UQCR-C1 (Mitochondrial-processing peptidase subunit beta) in Drosophila melanogaster

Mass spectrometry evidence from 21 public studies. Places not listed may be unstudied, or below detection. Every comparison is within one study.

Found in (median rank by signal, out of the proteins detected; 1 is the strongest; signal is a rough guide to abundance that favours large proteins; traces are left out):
flight muscle [#16 of 2200 (1 study)]
whole body [#42 of 4300 (2 studies, 37 to 46)]
head [#64 of 5300 (3 studies, 42 to 84)]
female reproductive tract [#54 of 1700 (1 study)]
testis [#120 of 5700 (1 study)]
larva [#120 of 5100 (2 studies, 82 to 160)]
prepupa [#200 of 6900 (1 study)]
midgut [#110 of 1400 (3 studies, 51 to 120)]
male accessory gland [#120 of 1500 (1 study)]
embryo [#170 of 1600 (1 study)]
trachea [#170 of 700 (1 study)]
S2R+ cells [#450 of 4200 (1 study)]
S2 cells [#590 of 1400 (1 study)]
S2 cells (Drosophila melanogaster with Cricket paralysis virus) [#590 of 1400 (1 study)]

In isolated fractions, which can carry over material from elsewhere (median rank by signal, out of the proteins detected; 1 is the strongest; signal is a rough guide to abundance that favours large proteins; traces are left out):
brain, mitochondria [#28 of 2000 (1 study)]
L2-4 cells, membranes [#170 of 3900 (1 study)]
Kc167 cells, nucleus [#190 of 3600 (1 study)]
L2-4 cells, final pellet [#200 of 3300 (1 study)]
L2-4 cells, soluble nuclear extract [#350 of 3800 (1 study)]
L2-4 cells, chromatin [#390 of 3400 (1 study)]
embryo, nucleus [#430 of 3600 (1 study)]
L2-4 cells, cytoplasm [#690 of 3300 (1 study)]

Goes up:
P. entomophila infection (6 h) vs uninfected — dissected guts of adult male Drosophila melanogaster — 2.8-fold (n=5)
P. entomophila infection (16 h) vs uninfected — dissected guts of adult male Drosophila melanogaster — 4-fold (n=5)
P. entomophila infection (16 h) vs uninfected — dissected guts of adult female Drosophila melanogaster — 3.5-fold (n=5)

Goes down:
salm knockdown vs wild type — indirect flight muscles of adult Drosophila melanogaster — 2.8-fold (n=2)

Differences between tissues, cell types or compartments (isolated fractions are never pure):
jump muscle vs flight muscle — Drosophila melanogaster — 11-fold lower (n=2)